## Proteus mirabilis leuC, 3-isopropylmalate dehydratase large subunit

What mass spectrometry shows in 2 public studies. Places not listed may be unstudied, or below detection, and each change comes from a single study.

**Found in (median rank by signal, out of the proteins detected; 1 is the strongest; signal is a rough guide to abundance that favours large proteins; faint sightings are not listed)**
- biofilm (Proteus mirabilis with Escherichia coli)  #630 of 5300 (1 study)
- biofilm (Proteus mirabilis with Enterococcus faecalis)  #870 of 5000 (1 study)
- biofilm (Proteus mirabilis with Escherichia coli with Enterococcus faecalis)  #1100 of 5700 (1 study)
- cultured cells  #1100 of 1700 (1 study)